== Homo sapiens PGAP6 – Post-GPI attachment to proteins factor 6 ==

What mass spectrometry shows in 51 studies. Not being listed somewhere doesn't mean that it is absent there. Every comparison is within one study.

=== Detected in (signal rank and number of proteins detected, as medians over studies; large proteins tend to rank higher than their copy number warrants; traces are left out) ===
- iPSC-derived macrophages [#2900 of 9100 (1 study)]
- germinal vesicle oocytes [#2400 of 6000 (1 study)]
- 2-cell embryo [#2600 of 6100 (1 study)]
- valve interstitial cells [#3100 of 7600 (1 study)]
- SK-MEL-28 cells [#4200 of 11000 (1 study)]
- blood outgrowth endothelial cells [#3700 of 8300 (1 study)]
- lentoid bodies [#4000 of 8700 (1 study)]
- cardiac endothelial cells [#4200 of 8400 (1 study)]
- IMR-90 cells [#4000 of 7500 (1 study)]
- blastocyst [#3500 of 5800 (1 study)]
- kidney endothelial cells [#4300 of 8500 (1 study)]
- K029A cells [#3800 of 6600 (1 study)]
- hepatic stellate cells [#3800 of 6400 (1 study)]
- sperm [#4000 of 6800 (2 studies, 3400 to 4600)]
- liver endothelial cells [#4600 of 8400 (1 study)]
- lung endothelial cells [#4600 of 8500 (1 study)]
- microglia [#4300 of 7200 (1 study)]
- aortic endothelial cells [#4700 of 8600 (1 study)]
- HepG2 cells [#4800 of 8200 (1 study)]
- HUVEC [#5100 of 8500 (1 study)]
- brain endothelial cells [#5200 of 8500 (1 study)]
- MCF7 cells [#5400 of 8700 (2 studies, 5300 to 5400)]
- melanoma cells [#5000 of 7400 (1 study)]
- retinal pigment epithelium [#5000 of 7100 (1 study)]
- NCI-H660 cells [#5900 of 9500 (1 study)]
- HEK293 cells [#5600 of 8500 (2 studies, 5400 to 5800)]
- iPSC-derived cardiomyocytes [#6400 of 11000 (1 study)]
- Huh7 cells [#5800 of 9100 (2 studies, 4600 to 7100)]
- D283 Med cells [#6300 of 9600 (1 study)]
- 1321N1 cells [#6900 of 11000 (1 study)]
- kidney tubular epithelial cells [#6400 of 9200 (1 study)]
- LS180 cells [#7400 of 11000 (1 study)]

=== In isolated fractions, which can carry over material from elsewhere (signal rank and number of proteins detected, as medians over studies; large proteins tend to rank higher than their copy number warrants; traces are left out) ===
- amniotic fluid, extracellular vesicles [#530 of 3400 (1 study)]
- plasma cells, cell surface [#1000 of 3500 (1 study)]
- A549 cells, late endosomes (Homo sapiens with Influenza A virus) [#1600 of 7200 (1 study)]

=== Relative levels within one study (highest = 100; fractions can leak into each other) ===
- skin cancer cell lines 100, soft tissue cancer cell lines 81, biliary tract cancer cell lines 60, kidney cancer cell lines 58, down to thyroid cancer cells 33
- LCC2 cells 100, MCF7 cells 85, SK-BR-3 cells 71, HCC1187 cells 65, down to HCC1937 cells 35
- HCC1419 cells 100, T47D cells 85, MCF7 cells 60, HCC38 cells 52, down to CAL-51 cells 25
- SUM185PE cells 100, MDA-MB-453 cells 79, HCC1937 cells 68, BT-549 cells 60, down to HCC1599 cells 45
- TALL-104 cells 100, MHH-CALL-2 cells 69, CCRF-HSB-2 cells 63, NALM-16 cells 62, down to RPMI-8402 cells 28

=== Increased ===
- 1% O2 vs 20% O2 for 7 days — primary human coronary artery endothelial cells cultured for 7 days — quantified only in 1% O2 (n=5)
- conversion into adipocyte-like cells vs non-converted fibroblasts — normal human dermal fibroblasts cultured in vitro — 5.4-fold (n=6)
- gefitinib-resistant HCC827/GR vs parental HCC827 — human HCC827 lung adenocarcinoma cells — 17-fold (n=3)
- replicative senescent vs proliferative, both ATP-supplemented — NP-40-insoluble fraction of human IMR90 lung fibroblasts — 1.8-fold (n=4)
- day 17 of differentiation vs day 0 — human induced pluripotent stem cells differentiated into keratinocytes in culture — 1.9-fold (n=5)
- day 11 of differentiation vs day 0 iPSCs — human Ff-I01 iPSCs differentiated into hepatocyte-like cells in 2D culture — 1.9-fold (n=3)
- day 13 of differentiation vs day 0 iPSCs — human Ff-I01 iPSCs differentiated into hepatocyte-like cells in 2D culture — 2.7-fold (n=3)
- day 17 of differentiation vs day 0 iPSCs — human Ff-I01 iPSCs differentiated into hepatocyte-like cells in 2D culture — 4.1-fold (n=2)
- day 21 of differentiation vs day 0 iPSCs — human Ff-I01 iPSCs differentiated into hepatocyte-like cells in 2D culture — 4.1-fold (n=3)
- pitavastatin (24 h) vs DMSO, in BRAF-inhibitor resistant cells — human K029A melanoma cells — 2.4-fold (n=3)
- MYLIP knockdown vs non-targeting control — lysosomes isolated by Lyso-IP from human K562 CRISPRi cells (total lysosomal extract) — 1.3-fold (n=3)
- RMC-7977 (24 h) vs DMSO — human PANC-1 pancreatic cancer cells — 1.6-fold (n=3)
- RMC-7977 (168 h) vs DMSO — human PANC-1 pancreatic cancer cells — 2.7-fold (n=3)
- late-stage vs early-stage model — bioprinted 3D vascularized placenta barrier tissue models made from primary human trophoblasts and stroma cells — 6.8-fold (n=3)
- differentiation for 10 days vs undifferentiated, wild type — human SH-SY5Y neuroblastoma cells — 3.7-fold (n=3)
- MVA infection with cytosine arabinoside (12 h) vs mock-infected (12 h) — PMA-differentiated human THP-1 macrophages — 1.5-fold (n=2)
- laminar shear stress vs static — human umbilical vein endothelial cells (HUVEC) cultured under flow or static conditions — 3.7-fold (n=4)
- oscillatory shear stress vs static — human umbilical vein endothelial cells (HUVEC) cultured under flow or static conditions — 4.2-fold (n=4)

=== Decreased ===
- vaccinia virus infection (18 h) vs mock — human HFFF-TERT fibroblasts, cell-surface glycoprotein enrichment — 1.8-fold (n=2)
- induced hepatocytes vs iPSCs, both control — induced hepatocytes differentiated from human iPSCs in culture vs human induced pluripotent stem cells — 3.3-fold (n=5)
- Ngn2-induced neurons (18 days) vs hiPSCs — human hiPSC-derived Ngn2-induced neurons vs human hiPSCs — 3.2-fold (n=2)
- day 4 vs day 0 of neuronal differentiation — H9 human embryonic stem cells differentiating into induced neurons by NGN2 induction — 1.5-fold (n=2)
- day 6 vs day 0 of neuronal differentiation — H9 human embryonic stem cells differentiating into induced neurons by NGN2 induction — 1.7-fold (n=2)
- day 8 vs day 0 of neuronal differentiation — H9 human embryonic stem cells differentiating into induced neurons by NGN2 induction — 1.5-fold (n=2)
- day 12 vs day 0 of neuronal differentiation — H9 human embryonic stem cells differentiating into induced neurons by NGN2 induction — 1.9-fold (n=2)
- day 7 of neuronal induction vs undifferentiated iPSCs — human iPSC-derived cells carrying doxycycline-inducible NGN2, cultured feeder-free — 3.3-fold (n=3)
- day 14 of neuronal induction vs undifferentiated iPSCs — human iPSC-derived cells carrying doxycycline-inducible NGN2, cultured feeder-free — 2.4-fold (n=3)
- passage 0 vs day 17 of differentiation — human induced pluripotent stem cells differentiated into keratinocytes in culture — 2.2-fold (n=5)
- day 3 of neuronal differentiation vs undifferentiated iPSCs — human KOLF2.1J iPSCs differentiated into neurons in culture — 3.7-fold (n=5)
- day 7 of neuronal differentiation vs undifferentiated iPSCs — human KOLF2.1J iPSCs differentiated into neurons in culture — 2.7-fold (n=5)
- day 14 of neuronal differentiation vs undifferentiated iPSCs — human KOLF2.1J iPSCs differentiated into neurons in culture — 6.5-fold (n=5)
- day 28 of neuronal differentiation vs undifferentiated iPSCs — human KOLF2.1J iPSCs differentiated into neurons in culture — 12-fold (n=5)
- chronic BRAF-inhibitor resistant vs parental, both DMSO-treated — human K029A melanoma cells — 23-fold (n=3)
- pitavastatin plus GGPP vs pitavastatin alone, in BRAF-inhibitor resistant cells — human K029A melanoma cells — 1.6-fold (n=3)
- ATP6V1E1 knockdown vs non-targeting control — lysosomes isolated by Lyso-IP from human K562 CRISPRi cells (total lysosomal extract) — 2.2-fold (n=3)
- 5 uM brequinar (7 days) vs DMSO — human PaTu-8902 pancreatic cancer cells — 1.4-fold (n=3)
- 12 h after enzymatic dissociation vs undissociated monolayer — human induced pluripotent stem cell-derived retinal pigment epithelium monolayers — 1.4-fold (n=3)
- 48 h after enzymatic dissociation vs undissociated monolayer — human induced pluripotent stem cell-derived retinal pigment epithelium monolayers — 1.5-fold (n=3)

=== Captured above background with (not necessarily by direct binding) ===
- TMEM192-3xHA vs TMEM192-2xFLAG IP, in parental cells — lysosome immunoprecipitations from human 293T cells expressing tagged TMEM192 — quantified only in PAR HA LysoIP (n=4)
- TMEM192-3xHA vs TMEM192-2xFLAG IP, in TECPR2 mutant cells — lysosome immunoprecipitations from human 293T cells expressing tagged TMEM192 — quantified only in MUT HA LysoIP (n=4)
- biotinylated glycoproteins vs non-biotinylated background, parental cells — cell surface of human 293T cells — 35-fold (n=4)
- biotinylated glycoproteins vs non-biotinylated background, TECPR2 mutant cells — cell surface of human 293T cells — 74-fold (n=4)
- Ac4GalNAz-labelled pull-down vs vehicle (DMSO) pull-down — streptavidin pull-downs of newly synthesized extracellular matrix proteins from human NCI-H358 lung carcinoma cell tumoroids — quantified only in tumoroid Ac4GalNAz (n=4)

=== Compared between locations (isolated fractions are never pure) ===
- late vs early endosomes, infected without amphotericin B — Homo sapiens A549 cells — 2.2-fold higher (n=3)